ABH1 Nuclear cap-binding protein subunit 1, Arabidopsis thaliana

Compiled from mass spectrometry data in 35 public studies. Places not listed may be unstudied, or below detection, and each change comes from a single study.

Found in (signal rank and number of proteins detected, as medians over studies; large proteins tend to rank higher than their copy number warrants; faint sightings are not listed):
- embryo [rank 330 of 1900 (1 study)]
- cultured cells [rank 800 of 5100 (2 studies, 720 to 890)]
- seed [rank 1600 of 7800 (1 study)]
- leaf epidermis (Arabidopsis thaliana with Fusarium graminearum) [rank 1400 of 3600 (1 study)]
- leaf [rank 1700 of 3100 (1 study)]
- rosette [rank 2000 of 4600 (2 studies, 1700 to 2400)]
- cell suspension culture [rank 2200 of 4800 (1 study)]
- mature pollen [rank 1900 of 3700 (1 study)]
- root [rank 2200 of 4800 (5 studies, 850 to 2600)]
- seedling [rank 2400 of 5000 (10 studies, middle half 2100 to 2700)]
- whole plant [rank 2300 of 4800 (4 studies, 1600 to 2900)]
- leaf epidermis [rank 2300 of 3700 (1 study)]
- shoot [rank 3000 of 6000 (3 studies, 1900 to 3700)]

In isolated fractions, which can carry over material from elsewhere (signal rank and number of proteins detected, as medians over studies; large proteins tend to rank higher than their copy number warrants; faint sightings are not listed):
- seed, polysomes [rank 980 of 5300 (1 study)]

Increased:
- imbibed (48 h) vs after-ripened seeds, monosomal fraction, in seeds of Arabidopsis thaliana accession Cvi-0: 1.6x (n=3)

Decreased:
- carbon starvation vs control with carbon, in Arabidopsis thaliana Col-0 plants: 1.6x (n=4)
- carbon starvation vs control with carbon, in atg5 knockout, in Arabidopsis thaliana plants: 1.5x (n=4)
- carbon starvation vs control with carbon, in atg7 knockout, in Arabidopsis thaliana plants: 1.7x (n=4)
- carbon starvation vs control with carbon, in atg8 nine-gene mutant, in Arabidopsis thaliana plants: 1.8x (n=4)

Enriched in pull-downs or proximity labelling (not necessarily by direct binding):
- GBPL3-TurboID-3HA pull-down vs wild-type control pull-down, in streptavidin pull-downs from biotin-treated 7-day-old Arabidopsis thaliana seedlings: quantified only in GBPL3 bait (n=2)
- U1 snRNA pull-down vs lacZ control oligonucleotide, in formaldehyde-crosslinked seedlings of Arabidopsis thaliana, snRNA pull-downs with biotinylated antisense oligonucleotides: quantified only in U1 snRNA (n=3)
- GFP-AGO1 pull-down vs Col-0 (no GFP) control pull-down, both after 1 h at 37°C, in anti-GFP pull-downs from Arabidopsis thaliana seedlings: 4.3x (n=4)
- ACINUS-TurboID vs TurboID-YFP control, in streptavidin pull-downs from 10-day-old Arabidopsis thaliana seedlings: 13x (n=3)
- ACINUSΔRSB-TurboID vs TurboID-YFP control, in streptavidin pull-downs from 10-day-old Arabidopsis thaliana seedlings: 6.1x (n=3)
- PININ-TurboID vs TurboID-YFP control, in streptavidin pull-downs from 10-day-old Arabidopsis thaliana seedlings: 4.1x (n=3)
- SR45-TurboID vs TurboID-YFP control, in streptavidin pull-downs from 10-day-old Arabidopsis thaliana seedlings: 5.8x (n=3)
- CHR4 pull-down vs YFP alone, in GFP-trap pull-downs from nuclei of Arabidopsis thaliana shoot tissue: 7.5x (n=3)
- m7GTP cap pull-down vs blank agarose bead control, TuMV-infected, in m7GTP cap pull-downs from whole wild-type Col-0 Arabidopsis thaliana plants vs blank agarose bead pull-downs from whole wild-type Col-0 Arabidopsis thaliana plants: quantified only in WT TuMV cap (n=2)
- m7GTP cap pull-down vs blank agarose bead control, mock-inoculated, in m7GTP cap pull-downs from whole eif4e1 knockout Arabidopsis thaliana plants vs blank agarose bead pull-downs from whole eif4e1 knockout Arabidopsis thaliana plants: quantified only in KO mock cap (n=2)
- m7GTP cap pull-down vs blank agarose bead control, TuMV-infected, in m7GTP cap pull-downs from whole eif4e1 knockout Arabidopsis thaliana plants vs blank agarose bead pull-downs from whole eif4e1 knockout Arabidopsis thaliana plants: quantified only in KO TuMV cap (n=2)